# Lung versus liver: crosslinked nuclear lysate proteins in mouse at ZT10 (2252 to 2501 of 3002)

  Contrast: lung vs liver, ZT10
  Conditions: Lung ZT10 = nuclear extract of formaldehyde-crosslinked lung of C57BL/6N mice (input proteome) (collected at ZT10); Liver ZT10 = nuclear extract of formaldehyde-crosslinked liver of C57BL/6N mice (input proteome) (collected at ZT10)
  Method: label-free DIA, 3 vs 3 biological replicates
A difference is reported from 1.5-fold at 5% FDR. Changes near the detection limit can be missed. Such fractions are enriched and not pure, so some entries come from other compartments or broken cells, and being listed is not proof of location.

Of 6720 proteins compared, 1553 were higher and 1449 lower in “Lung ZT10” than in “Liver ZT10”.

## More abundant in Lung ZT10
Ptgs1 [P22437]: 3×, 3/3 agree; Crk [Q64010]: 3×, 3/3 agree; Ncstn [P57716]: 3×, 3/3 agree; Tprg1l [Q9DBS2]: 3×, 3/3 agree; Yeats2 [Q3TUF7]: 2.9×, 3/3 agree; Prr14 [Q7TPN9]: 2.9×, 3/3 agree; Mapre2 [Q8R001]: 2.9×, 3/3 agree; Cyth1 [Q9QX11]: 2.9×, 3/3 agree; Rab33b [O35963]: 2.9×, 3/3 agree; Cyth2 [P63034]: 2.9×, 3/3 agree; Luzp1 [Q8R4U7]: 2.9×, 3/3 agree; Unk [Q8BL48]: 2.9×, 3/3 agree; Ptprc [P06800]: 2.9×, 3/3 agree; Mmp19 [Q9JHI0]: 2.9×, 3/3 agree; Pawr [Q925B0]: 2.9×, 3/3 agree; Pcnt [P48725]: 2.9×, 3/3 agree; Usp6nl [Q80XC3]: 2.9×, 3/3 agree; Dync1h1 [Q9JHU4]: 2.9×, 3/3 agree; Plcb1 [Q9Z1B3]: 2.9×, 3/3 agree; Pak2 [Q8CIN4]: 2.9×, 3/3 agree; Serpina3k [P07759]: 2.9×, 3/3 agree; H2-Eb1 [P04230]: 2.9×, 3/3 agree.
Znf22 [Q9ERU3]: 2.9×, 3/3 agree; Gbp5 [Q8CFB4]: 2.9×, 3/3 agree; Magi1 [Q6RHR9]: 2.9×, 3/3 agree; Snca [O55042]: 2.9×, 3/3 agree; Nbeal1 [E9PYP2]: 2.9×, 3/3 agree; Rasal2 [D3YUS5]: 2.9×, 3/3 agree; Lpp [Q8BFW7]: 2.9×, 3/3 agree; Ralbp1 [Q62172]: 2.9×, 3/3 agree; H1-4 [P43274]: 2.9×, 3/3 agree; Hba [P01942]: 2.9×, 3/3 agree; Mid2 [Q9QUS6]: 2.9×, 3/3 agree; Arfip2 [Q8K221]: 2.9×, 3/3 agree; Actr10 [Q9QZB7]: 2.9×, 3/3 agree; H2bc12 [Q8CGP1]: 2.9×, 3/3 agree; Acta1 [P68134]: 2.9×, 3/3 agree; Pcm1 [Q9R0L6]: 2.9×, 3/3 agree; Stx6 [Q9JKK1]: 2.9×, 3/3 agree; Gipc1 [Q9Z0G0]: 2.9×, 3/3 agree; Rac2 [Q05144]: 2.8×, 3/3 agree; Mapre1 [Q61166]: 2.8×, 3/3 agree; Adgrl2 [Q8JZZ7]: 2.8×, 3/3 agree; Pcdh1 [F7BJK1]: 2.8×, 3/3 agree.
Dapk3 [O54784]: 2.8×, 3/3 agree; Hp1bp3 [Q3TEA8]: 2.8×, 3/3 agree; Prkab2 [Q6PAM0]: 2.8×, 3/3 agree; Cybc1 [Q3TYS2]: 2.8×, 3/3 agree; Cyrib [Q921M7]: 2.8×, 3/3 agree; Plxnc1 [Q9QZC2]: 2.8×, 3/3 agree; Aoc3 [O70423]: 2.8×, 3/3 agree; Cobl [Q5NBX1]: 2.8×, 3/3 agree; Pak4 [Q8BTW9]: 2.8×, 3/3 agree; Ywhaq [P68254]: 2.8×, 3/3 agree; Flot2 [Q60634]: 2.8×, 3/3 agree; Trappc2l [Q9JME7]: 2.8×, 3/3 agree; Wnk1 [P83741]: 2.8×, 3/3 agree; Dctn4 [Q8CBY8]: 2.8×, 3/3 agree; Fn1 [P11276]: 2.8×, 3/3 agree; Qsox1 [Q8BND5]: 2.8×, 3/3 agree; Sh3glb1 [Q9JK48]: 2.8×, 3/3 agree; Pkn1 [P70268]: 2.8×, 3/3 agree; Tbx3 [P70324]: 2.8×, 3/3 agree; Cnksr3 [Q8BMA3]: 2.7×, 3/3 agree; Anxa4 [P97429]: 2.7×, 3/3 agree; Lemd2 [Q6DVA0]: 2.7×, 3/3 agree.
Galnt2 [Q6PB93]: 2.7×, 3/3 agree; Camk1 [Q91YS8]: 2.7×, 3/3 agree; Cc2d1b [Q8BRN9]: 2.7×, 3/3 agree; Arhgap32 [Q811P8]: 2.7×, 3/3 agree; Asap2 [Q7SIG6]: 2.7×, 3/3 agree; Prkce [P16054]: 2.7×, 3/3 agree; Tmx4 [Q8C0L0]: 2.7×, 3/3 agree; Setd7 [Q8VHL1]: 2.7×, 3/3 agree; Smarcd1 [Q61466]: 2.7×, 3/3 agree; Nxt2 [Q3UNA4]: 2.7×, 2/2 agree; Appl1 [Q8K3H0]: 2.7×, 3/3 agree; Rbm15b [Q6PHZ5]: 2.7×, 3/3 agree; Akap7 [Q7TN79]: 2.7×, 3/3 agree; Igf2bp2 [Q5SF07]: 2.7×, 3/3 agree; H2ax [P27661]: 2.7×, 3/3 agree; Wdr1 [O88342]: 2.7×, 3/3 agree; Pygb [Q8CI94]: 2.7×, 3/3 agree; Lims2 [Q91XD2]: 2.7×, 3/3 agree; Ppp2r3c [Q9JK24]: 2.7×, 2/2 agree; Arhgef1 [Q61210]: 2.7×, 3/3 agree; Micall1 [Q8BGT6]: 2.7×, 3/3 agree; Uap1l1 [Q3TW96]: 2.7×, 3/3 agree.
Arl2 [Q9D0J4]: 2.7×, 3/3 agree; Cnnm4 [Q69ZF7]: 2.7×, 3/3 agree; Rab11b [P46638]: 2.7×, 3/3 agree; Fhl3 [Q9R059]: 2.7×, 3/3 agree; Ercc1 [P07903]: 2.7×, 3/3 agree; Mcpt4 [P21812]: 2.7×, 3/3 agree; Trim47 [Q8C0E3]: 2.6×, 3/3 agree; Sh3pxd2a [O89032]: 2.6×, 3/3 agree; Capza1 [P47753]: 2.6×, 3/3 agree; Kif3a [P28741]: 2.6×, 3/3 agree; Cbx1 [P83917]: 2.6×, 3/3 agree; Itga9 [B8JK39]: 2.6×, 3/3 agree; Pacs2 [Q3V3Q7]: 2.6×, 3/3 agree; Znf512 [Q69Z99]: 2.6×, 3/3 agree; Ocrl [Q6NVF0]: 2.6×, 3/3 agree; Mapkapk3 [Q3UMW7]: 2.6×, 3/3 agree; Npepps [Q11011]: 2.6×, 3/3 agree; Cbx5 [Q61686]: 2.6×, 3/3 agree; Septin1 [P42209]: 2.6×, 3/3 agree; Cr1l [Q64735]: 2.6×, 3/3 agree; Bcap29 [Q61334]: 2.6×, 3/3 agree; Col18a1 [P39061]: 2.6×, 3/3 agree.
Lrrc57 [Q9D1G5]: 2.6×, 3/3 agree; Ppfibp1 [Q8C8U0]: 2.6×, 3/3 agree; A1bg [Q19LI2]: 2.5×, 3/3 agree; Ablim3 [Q69ZX8]: 2.5×, 3/3 agree; Strn4 [P58404]: 2.5×, 3/3 agree; Dnajc10 [Q9DC23]: 2.5×, 3/3 agree; Rfx1 [P48377]: 2.5×, 3/3 agree; Naalad2 [Q9CZR2]: 2.5×, 3/3 agree; Nfkb2 [Q9WTK5]: 2.5×, 3/3 agree; Pkp4 [Q68FH0]: 2.5×, 3/3 agree; Nfkb1 [P25799]: 2.5×, 3/3 agree; H1-3 [P43277]: 2.5×, 3/3 agree; Cnp [P16330]: 2.5×, 3/3 agree; Trappc6b [Q9D289]: 2.5×, 3/3 agree; Mob4 [Q6PEB6]: 2.5×, 3/3 agree.

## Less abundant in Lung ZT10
Nmnat3 [Q99JR6]: 2.8×, 3/3 agree; Cdc123 [Q8CII2]: 2.8×, 2/2 agree; Gclm [O09172]: 2.8×, 3/3 agree; Nubpl [Q9CWD8]: 2.8×, 3/3 agree; Rpl38 [Q9JJI8]: 2.8×, 3/3 agree; Dtx3l [Q3UIR3]: 2.8×, 3/3 agree; Cpq [Q9WVJ3]: 2.8×, 3/3 agree; Prps1 [Q9D7G0]: 2.8×, 3/3 agree; Rps25 [P62852]: 2.8×, 3/3 agree; Mpc1 [P63030]: 2.8×, 2/2 agree; Zfand1 [Q8BFR6]: 2.8×, 3/3 agree; Rps5 [P97461]: 2.8×, 3/3 agree; Dnaja1 [P63037]: 2.8×, 3/3 agree; Ppat [Q8CIH9]: 2.8×, 3/3 agree; Tmem38b [Q9DAV9]: 2.8×, 3/3 agree; Ciao3 [Q7TMW6]: 2.8×, 3/3 agree; Ang [P21570]: 2.8×, 3/3 agree; Rplp0 [P14869]: 2.8×, 3/3 agree; Creg1 [O88668]: 2.8×, 2/2 agree; Dohh [Q99LN9]: 2.8×, 3/3 agree; Ndufa3 [Q9CQ91]: 2.8×, 3/3 agree.
Sod2 [P09671]: 2.8×, 3/3 agree; Fam98a [Q3TJZ6]: 2.8×, 3/3 agree; Ppt1 [O88531]: 2.8×, 2/2 agree; Rps10 [P63325]: 2.8×, 3/3 agree; Ndufv1 [Q91YT0]: 2.8×, 3/3 agree; Vmp1 [Q99KU0]: 2.7×, 3/3 agree; Serhl [Q9EPB5]: 2.7×, 3/3 agree; Larp1 [Q6ZQ58]: 2.7×, 3/3 agree; Xrcc6 [P23475]: 2.7×, 3/3 agree; Rab43 [Q8CG50]: 2.7×, 3/3 agree; Usp32 [F8VPZ3]: 2.7×, 2/2 agree; Znf622 [Q91VY9]: 2.7×, 2/2 agree; Wdtc1 [Q80ZK9]: 2.7×, 3/3 agree; Nhp2 [Q9CRB2]: 2.7×, 3/3 agree; Ppm1b [P36993]: 2.7×, 3/3 agree; Tha1 [Q6XPS7]: 2.7×, 3/3 agree; Ppif [Q99KR7]: 2.7×, 3/3 agree; Ndufb5 [Q9CQH3]: 2.7×, 3/3 agree; Acadl [P51174]: 2.7×, 3/3 agree; Gss [P51855]: 2.7×, 3/3 agree; Eepd1 [Q3TGW2]: 2.7×, 3/3 agree.
Farsb [Q9WUA2]: 2.7×, 3/3 agree; Sigmar1 [O55242]: 2.7×, 3/3 agree; Mpv17 [P19258]: 2.7×, 3/3 agree; Nars1 [Q8BP47]: 2.7×, 3/3 agree; Ndufa10 [Q99LC3]: 2.7×, 3/3 agree; Myg1 [Q9JK81]: 2.7×, 3/3 agree; Cox6a1 [P43024]: 2.7×, 3/3 agree; Tbl2 [Q9R099]: 2.7×, 3/3 agree; Usp40 [Q8BWR4]: 2.7×, 2/2 agree; Uqcrq [Q9CQ69]: 2.7×, 3/3 agree; Mrpl58 [Q8R035]: 2.7×, 3/3 agree; Padi2 [Q08642]: 2.6×, 3/3 agree; Eif2a [Q8BJW6]: 2.6×, 3/3 agree; Nme2 [Q01768]: 2.6×, 3/3 agree; Dmac2l [Q9CRA7]: 2.6×, 2/2 agree; Pdxk [Q8K183]: 2.6×, 3/3 agree; Iscu [Q9D7P6]: 2.6×, 3/3 agree; Cfap251 [E9Q743]: 2.6×, 3/3 agree; Timm29 [Q8BGX2]: 2.6×, 3/3 agree; Sco1 [Q5SUC9]: 2.6×, 3/3 agree; Atp5f1b [P56480]: 2.6×, 3/3 agree.
Glrx3 [Q9CQM9]: 2.6×, 3/3 agree; Vars2 [Q3U2A8]: 2.6×, 3/3 agree; Cars1 [Q9ER72]: 2.6×, 3/3 agree; Atp5pb [Q9CQQ7]: 2.6×, 3/3 agree; Rpsa [P14206]: 2.6×, 3/3 agree; Ascc2 [Q91WR3]: 2.6×, 3/3 agree; Nherf1 [P70441]: 2.6×, 3/3 agree; Acp1 [Q9D358]: 2.6×, 3/3 agree; Grsf1 [Q8C5Q4]: 2.6×, 3/3 agree; Ociad2 [Q9D8W7]: 2.6×, 3/3 agree; Scrn3 [Q3TMH2]: 2.6×, 3/3 agree; Prxl2b [Q9DB60]: 2.6×, 3/3 agree; Nipsnap3b [Q9CQE1]: 2.6×, 3/3 agree; Aagab [Q8R2R3]: 2.6×, 3/3 agree; Setd3 [Q91WC0]: 2.6×, 3/3 agree; Cd47 [Q61735]: 2.6×, 3/3 agree; Armt1 [A6H630]: 2.6×, 3/3 agree; Dlst [Q9D2G2]: 2.5×, 3/3 agree; Irf3 [P70671]: 2.5×, 3/3 agree; Fkbp2 [P45878]: 2.5×, 3/3 agree; Dusp23 [Q6NT99]: 2.5×, 3/3 agree.
Mrpl45 [Q9D0Q7]: 2.5×, 2/2 agree; Taf15 [Q8BQ46]: 2.5×, 3/3 agree; Trmt10c [Q3UFY8]: 2.5×, 3/3 agree; Ccdc47 [Q9D024]: 2.5×, 3/3 agree; Irgq [Q8VIM9]: 2.5×, 3/3 agree; Npepl1 [Q6NSR8]: 2.5×, 3/3 agree; Myorg [Q69ZQ1]: 2.5×, 3/3 agree; Clock [O08785]: 2.5×, 3/3 agree; Brap [Q99MP8]: 2.5×, 3/3 agree; Znf598 [Q80YR4]: 2.5×, 3/3 agree; Rpl12 [P35979]: 2.5×, 3/3 agree; Casp3 [P70677]: 2.5×, 3/3 agree; Ndufb11 [O09111]: 2.5×, 3/3 agree; Pnkd [Q69ZP3]: 2.5×, 3/3 agree; Rtkn2 [Q14B46]: 2.5×, 3/3 agree; Nubp1 [Q9R060]: 2.5×, 3/3 agree; Plekha8 [Q80W71]: 2.5×, 3/3 agree; Ndufaf1 [Q9CWX2]: 2.5×, 3/3 agree; Chuk [Q60680]: 2.5×, 2/2 agree; Ndufs1 [Q91VD9]: 2.5×, 3/3 agree; Dnpep [Q9Z2W0]: 2.5×, 3/3 agree.
Nudcd2 [Q9CQ48]: 2.5×, 3/3 agree; Gsdmd [Q9D8T2]: 2.5×, 3/3 agree; Kpna1 [Q60960]: 2.5×, 3/3 agree; Ctsd [P18242]: 2.5×, 3/3 agree; Inhca [Q9DBD0]: 2.5×, 3/3 agree; Tpk1 [Q9R0M5]: 2.5×, 3/3 agree; Pgls [Q9CQ60]: 2.4×, 3/3 agree; Prpsap1 [Q9D0M1]: 2.4×, 3/3 agree; Ndufc2 [Q9CQ54]: 2.4×, 3/3 agree; Prrc1 [Q3UPH1]: 2.4×, 3/3 agree; Inpp5f [Q8CDA1]: 2.4×, 3/3 agree; Surf1 [P09925]: 2.4×, 3/3 agree; Gatb [Q99JT1]: 2.4×, 3/3 agree; Dtymk [P97930]: 2.4×, 3/3 agree; Ces1f [Q91WU0]: 2.4×, 3/3 agree; Nampt [Q99KQ4]: 2.4×, 3/3 agree; Ndufb9 [Q9CQJ8]: 2.4×, 3/3 agree; Rab9a [Q9R0M6]: 2.4×, 3/3 agree; Tmlhe [Q91ZE0]: 2.4×, 3/3 agree; Grb14 [Q9JLM9]: 2.4×, 3/3 agree.